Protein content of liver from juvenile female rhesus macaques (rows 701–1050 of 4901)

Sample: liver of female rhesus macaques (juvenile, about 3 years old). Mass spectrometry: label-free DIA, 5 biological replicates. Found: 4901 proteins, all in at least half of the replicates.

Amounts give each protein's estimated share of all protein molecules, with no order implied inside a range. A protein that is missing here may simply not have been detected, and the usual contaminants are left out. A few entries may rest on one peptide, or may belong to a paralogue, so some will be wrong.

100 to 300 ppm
Gene or accession	Protein name
A0A088QCF6	LINE-1 type transposase domain-containing protein 1
A0A1D5Q0T7	
A0A1D5Q1A9	UDP-glucuronosyltransferase
A0A1D5Q1D2	
A0A1D5Q361	
A0A1D5Q3N7	
A0A1D5Q3R9	
A0A1D5Q490	
A0A1D5Q8V1	
A0A1D5Q9J1	
A0A1D5Q9M8	
A0A1D5QBY3	
A0A1D5QDL5	
A0A1D5QDQ9	
A0A1D5QEI2	
A0A1D5QF29	
A0A1D5QFL2	
A0A1D5QFN7	
A0A1D5QJX6	
A0A1D5QMI0	
A0A1D5QR02	
A0A1D5QW22	
A0A1D5QW29	
A0A1D5QW59	
A0A1D5R066	
A0A1D5R3A7	
A0A1D5R6N4	
A0A1D5R6S6	
A0A1D5RJF7	
A0A1D5RL49	
A1CF	APOBEC1 complementation factor
ABHD10	Palmitoyl-protein thioesterase ABHD10, mitochondrial
ACOT4	palmitoyl-CoA hydrolase
ADO	2-aminoethanethiol dioxygenase
AFAP1L2	Actin filament-associated protein 1-like 2
AHCYL2	Adenosylhomocysteinase like 2
AKR1A1	Aldo-keto reductase family 1 member A1
AKR1B10	Aldo-keto reductase family 1 member B10
AKR7A2	Aflatoxin B1 aldehyde reductase member 2
ANXA7	Annexin
AP4B1	AP complex subunit beta
APEH	Acylamino-acid-releasing enzyme
APOA1BP	NAD(P)H-hydrate epimerase
APOC1B	Apolipoprotein C-I, basic form
ARF3	peptidylprolyl isomerase
ARHGAP25	Rho GTPase activating protein 25
ARPC3	Actin-related protein 2/3 complex subunit 3
ARPC4	Actin-related protein 2/3 complex subunit 4
ASGR2	Asialoglycoprotein receptor 2
ATP5MF	Pentatricopeptide repeat-containing protein 1, mitochondrial
ATP8	ATP synthase complex subunit 8
AZGP1	Zinc-alpha-2-glycoprotein
BBOX1	Gamma-butyrobetaine dioxygenase
BTK	Mitochondrial import inner membrane translocase subunit
C14orf101	Transmembrane protein 260
C16H17orf49	BPTF-associated chromatin complex component 1
CALD1	Caldesmon isoform 5
CAPZB	F-actin-capping protein subunit beta
CCT2	T-complex protein 1 subunit beta
CD36	Platelet glycoprotein 4
CENPVL3	Centromere protein V like 3
CEPT1	Choline/ethanolaminephosphotransferase 1
CLIC1	Chloride intracellular channel protein
CMAS	N-acylneuraminate cytidylyltransferase
COL4A2	Collagen type IV alpha 2 chain
COPA	Coatomer subunit alpha
CPT2	Carnitine O-palmitoyltransferase 2, mitochondrial
CRYZ	Quinone oxidoreductase
CTSZ	Cathepsin Z
CYC1	Cytochrome c1, heme protein, mitochondrial
CYP2D17	Cytochrome P450
CYP2J2	Cytochrome P450 2J2
CYP4F11	Cytochrome P450 family 4 subfamily F member 11
DARS1	Aspartate--tRNA ligase, cytoplasmic
DBT	Dihydrolipoamide acetyltransferase component of pyruvate dehydrogenase complex
DDAH1	Dimethylarginine dimethylaminohydrolase 1
DDB1	DNA damage-binding protein 1
DHRS7	Dehydrogenase/reductase 7
DIAPH1	Protein diaphanous homolog 1
DLAT	Dihydrolipoamide acetyltransferase component of pyruvate dehydrogenase complex
DNAJA2	DnaJ homolog subfamily A member 2
DNAJC10	DnaJ homolog subfamily C member 10
ECI2	Delta(3)-Delta(2)-enoyl-CoA isomerase
EGK_00189	phosphopyruvate hydratase
EGK_00310	NADP-dependent oxidoreductase domain-containing protein
EGK_02692	Actin-depolymerizing factor
EGK_04077	Histidine ammonia-lyase
EGK_06285	Mitochondrial carrier homolog 2
EGK_06790	DUF1907 domain-containing protein
EGK_07364	Stomatin
EGK_09122	Fatty acid synthase
EGK_10517	Cytochrome c oxidase subunit 7A1, mitochondrial
EGK_10644	Cytochrome P450
EGK_11226	Oxygen-dependent coproporphyrinogen-III oxidase, mitochondrial
EGK_12054	Coatomer subunit beta'
EGK_12114	VWFA domain-containing protein
EGK_12872	Carboxylic ester hydrolase
EGK_14818	Ribosomal protein
EGK_15767	Starch-binding domain-containing protein 1
EGK_16080	Peptidyl-prolyl cis-trans isomerase
EGK_18323	Enhancer of rudimentary homolog
EGK_19449	Enoyl-CoA hydratase domain-containing protein 3, mitochondrial
EGK_21202	glutathione transferase
EGK_21311	Thymosin beta-4
EHD1	EH domain-containing protein 1
ESYT1	Extended synaptotagmin-1
F6PU89	
F6QL03	
F6RVK6	
F6SPT7	
F6TSQ5	
F6TYF1	Large ribosomal subunit protein uL23
F6VNP2	
F6W4Z5	
F6ZV06	
F7BSH9	
F7D7L3	Ig-like domain-containing protein
F7DBT5	
F7ESV5	
F7EU16	
F7EW39	
F7F1P8	
F7GF13	
F7GG04	
F7GNS6	
F7GWL3	Adenylate kinase active site lid domain-containing protein
F7H2K5	
F7HGF6	
F7HQL2	
FANCI	FA complementation group I
FIS1	Claudin
FLNA	Filamin A
G7N5V3	
GALM	Aldose 1-epimerase
GC	Vitamin D-binding protein
GCKR	Glucokinase regulatory protein
GJA8	Gap junction protein
GNG12	Guanine nucleotide-binding protein subunit gamma
GPT	Alanine aminotransferase 1
GPT2	alanine transaminase
GRIP2	Glutamate receptor-interacting protein 2
H2AC21	Histone H2A
H2AZ1	Histone H2A
H6PD	Hexose-6-phosphate dehydrogenase/glucose 1-dehydrogenase
HIBCH	3-hydroxyisobutyryl-CoA hydrolase
HNRNPDL	Heterogeneous nuclear ribonucleoprotein D-like
HNRNPL	Heteroous nuclear ribonucleoprotein L
HNRNPM	Heterogeneous nuclear ribonucleoprotein M
HPX	Hemopexin
I2CYY2	
IMMT	MICOS complex subunit MIC60
INMT	Indolethylamine N-methyltransferase isoform 1
ITGB1	Integrin beta
KPNB1	Importin subunit beta-1
LDHB	L-lactate dehydrogenase
LOC100430373	Peptidyl-prolyl cis-trans isomerase
LOC106999718	40S ribosomal protein S26
LOC696134	Uncharacterized protein
LOC711690	Prostaglandin reductase 1
LRPPRC	Leucine-rich PPR motif-containing protein, mitochondrial
LRRC59	Leucine-rich repeat-containing protein 59
LSS	Terpene cyclase/mutase family member
LTA4H	Leukotriene A(4) hydrolase
M1ZMN0	aldehyde oxidase
M6PR	Cation-dependent mannose-6-phosphate receptor
MAL2	Mal, T cell differentiation protein 2
MATR3	Matrin-3
MOV10	RNA helicase
MPC1	Mitochondrial pyruvate carrier
MT1G	Metallothionein
MTDH	Metadherin
NACA	Nascent polypeptide associated complex subunit alpha
NDUFA10	NADH dehydrogenase [ubiquinone] 1 alpha subcomplex subunit 10, mitochondrial
NDUFB10	NADH dehydrogenase [ubiquinone] 1 beta subcomplex subunit 10
NDUFV2	NADH dehydrogenase [ubiquinone] flavoprotein 2, mitochondrial
NHERF1	Na(+)/H(+) exchange regulatory cofactor NHE-RF1
NNMT	Nicotinamide N-methyltransferase
NONO	Non-POU domain-containing octamer-binding protein
PACSIN3	Protein kinase C and casein kinase substrate in neurons 3
PCMT1	Protein-L-isoaspartate O-methyltransferase
PGD	6-phosphogluconate dehydrogenase, decarboxylating
PHACTR4	Phosphatase and actin regulator 4
PI4KA	Phosphatidylinositol 4-kinase alpha
PML	Protein PML
PNPO	Pyridoxine-5'-phosphate oxidase
PON2	Paraoxonase
PRDX4	thioredoxin-dependent peroxiredoxin
PROSC	Pyridoxal phosphate homeostasis protein
PSMA3	Proteasome subunit alpha type
PSMA4	Proteasome subunit alpha type
PSMA5	Proteasome subunit alpha type
PSMA7	Proteasome subunit alpha type
PSMB2	Proteasome subunit beta
PSMB5	Proteasome subunit beta
PSME2	Proteasome activator complex subunit 2
PTGR2	Prostaglandin reductase 2
PXMP2	Peroxisomal membrane protein 2
PYGM	Alpha-1,4 glucan phosphorylase
RAB11B	small monomeric GTPase
RAB2A	small monomeric GTPase
RAB7A	Ras-related protein Rab-7a
RAD23B	UV excision repair protein RAD23
RBP1	Retinol binding protein 1
RGN	Regucalcin
RPL23	Large ribosomal subunit protein uL14
RPL27	60S ribosomal protein L27
RPL28	Large ribosomal subunit protein eL28
RPL32	Ribosomal protein L32
SCO1	Protein SCO1 homolog, mitochondrial
SDSL	L-serine deaminase
SEC31A	Protein transport protein Sec31A
SFPQ	Splicing factor proline and glutamine rich
SLC22A1	Solute carrier family 22 member 1
SLC26A1	Solute carrier family 26 member 1
SNRPD2	Small nuclear ribonucleoprotein Sm D2
SRSF1	Serine/arginine-rich splicing factor 1
SSBP1	Single-stranded DNA-binding protein, mitochondrial
SSR1	Translocon-associated protein subunit alpha
STIP1	Stress-induced-phosphoprotein 1
SURF4	Surfeit locus protein 4
TARS1	threonine--tRNA ligase
TLN2	Talin 2
TMED10	Transmembrane emp24 domain-containing protein 10
TPT1	Translationally-controlled tumor protein
TXN	Thioredoxin
TXNDC17	Thioredoxin domain-containing protein 17
UBE2D3	E2 ubiquitin-conjugating enzyme
UGT2A3	UDP-glucuronosyltransferase
UGT3A1	UDP-glucuronosyltransferase
USMG5	Up-regulated during skeletal muscle growth protein 5
VARS1	Valine--tRNA ligase
VNN1	Pantetheinase
XRCC6	X-ray repair cross-complementing protein 6

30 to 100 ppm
Gene or accession	Protein
A0A1D5Q0I4	
A0A1D5Q284	
A0A1D5Q3R0	
A0A1D5Q7D1	
A0A1D5QB71	
A0A1D5QKU8	
A0A1D5QNC7	
A0A1D5QTZ3	
A0A1D5QVT3	
A0A1D5QW32	
A0A1D5QX99	
A0A1D5RAS1	
A0A1D5RAT4	
A0A1D5REH6	
A0A1D5RI42	
AFMID	Kynurenine formamidase
AP1B1	AP complex subunit beta
APCS	Pentraxin family member
APOB	Apolipoprotein B-100
APOD	Apolipoprotein D
ARHGDIA	Rho GDP-dissociation inhibitor 1
ARL6IP1	ARL6 interacting reticulophagy regulator 1
ARPC2	Arp2/3 complex 34 kDa subunit
ATIC	Bifunctional purine biosynthesis protein ATIC
ATL3	Atlastin GTPase 3
ATP5PF	ATP synthase peripheral stalk subunit F6, mitochondrial
C1QBP	Complement component 1 Q subcomponent-binding protein, mitochondrial
CAPZA2	F-actin-capping protein subunit alpha
CCT7	T-complex protein 1 subunit eta
CDC37	Hsp90 co-chaperone Cdc37
COA1	Cytochrome c oxidase assembly factor 1
COPB1	Coatomer subunit beta
CORO1B	Coronin
COTL1	Coactosin-like protein
COX20	Cytochrome c oxidase assembly protein COX20, mitochondrial
CPT1A	Carnitine O-palmitoyltransferase 1, liver isoform
DHX9	ATP-dependent RNA helicase A
EGK_02431	Peptidyl-prolyl cis-trans isomerase
EGK_03165	Tetratricopeptide repeat protein 38
EGK_03446	Solute carrier organic anion transporter family member
EGK_04326	GOLD domain-containing protein
EGK_08060	Mitochondrial 2-oxoglutarate/malate carrier protein
EGK_08894	Beta-2-glycoprotein 1
EGK_11536	ADP-ribosylation factor
EGK_11809	Histidine-rich glycoprotein
EGK_12095	Serotransferrin
EGK_14448	Peptidyl-prolyl cis-trans isomerase
EGK_14701	RNA helicase
EGK_15643	Phosphopentomutase
EGK_15656	Large ribosomal subunit protein uL6
EIF2S1	Eukaryotic translation initiation factor 2 subunit 1
EIF2S3	protein-synthesizing GTPase
ERLIN2	Erlin
F11R	Junctional adhesion molecule A
F6WA43	Uncharacterized protein
F7DV12	
F7DWN8	Isochorismatase domain containing 2
F7H3Z3	
FECH	Ferrochelatase
FIBP	FGF1 intracellular binding protein
FKBP4	peptidylprolyl isomerase
G7NSK0	
GALE	UDP-glucose 4-epimerase
GCDH	Glutaryl-CoA dehydrogenase, mitochondrial
GCLC	Glutamate--cysteine ligase
GLRX	Glutaredoxin-1
GMPPB	Mannose-1-phosphate guanylyltransferase catalytic subunit beta
GNAI2	Guanine nucleotide-binding protein G(i) subunit alpha-2
GPHN	Gephyrin
GPX4	Glutathione peroxidase
GRPEL1	GrpE protein homolog
HAO2	(S)-2-hydroxy-acid oxidase
HMGCS1	Hydroxymethylglutaryl-CoA synthase
IARS2	Isoleucine--tRNA ligase, mitochondrial
IKBKB	Inhibitor of nuclear factor kappa B kinase subunit beta
KHSRP	Far upstream element-binding protein 2
LACTB	Serine beta-lactamase-like protein LACTB, mitochondrial
LACTB2	Endoribonuclease LACTB2
LAMB3	Laminin subunit beta-3
LOC719242	Large ribosomal subunit protein eL20
LOC722485	Aldo-keto reductase family 1 member C8
LRP1	Prolow-density lipoprotein receptor-related protein 1
MAT2B	Methionine adenosyltransferase 2 subunit beta
MYH14	Myosin heavy chain 14
NAGA	Alpha-galactosidase
NDUFA12	NADH dehydrogenase [ubiquinone] 1 alpha subcomplex subunit 12
NDUFB4	NADH dehydrogenase [ubiquinone] 1 beta subcomplex subunit 4
NDUFS2	NADH dehydrogenase [ubiquinone] iron-sulfur protein 2, mitochondrial
NUDT3	Small ribosomal subunit protein eS10
OGDH	2-oxoglutarate dehydrogenase complex component E1
PA2G4	Proliferation-associated protein 2G4
PAPSS2	3'-phosphoadenosine 5'-phosphosulfate synthase 2
PDIA5	Protein disulfide-isomerase A5
PGLS	6-phosphogluconolactonase
PSMB7	Proteasome subunit beta
PSMD2	26S proteasome non-ATPase regulatory subunit 2
RBBP9	Serine hydrolase RBBP9
RDH11	NADP-retinol dehydrogenase
RER1	Protein RER1
RNF216	E3 ubiquitin-protein ligase RNF216
RPL35	Large ribosomal subunit protein uL29
SEC22B	Vesicle-trafficking protein SEC22b
SEC23B	Protein transport protein SEC23
SERPINA3	Alpha-1-antichymotrypsin
SERPINB9	Serpin B9
SFXN3	Sidoreflexin
SLC22A18	Solute carrier family 22 member 18
SLC25A15	Mitochondrial ornithine transporter 1
SLCO1B1	Solute carrier organic anion transporter family member
TBC1D13	TBC1 domain family member 13
TM7SF2	Delta(14)-sterol reductase TM7SF2
TMEM205	Transmembrane protein 205
TOMM70	Mitochondrial import receptor subunit TOM70
UPB1	Beta-ureidopropionase
VAPA	Vesicle-associated membrane protein-associated protein A
VAT1	Synaptic vesicle membrane protein VAT-1 homolog
YWHAH	14-3-3 protein eta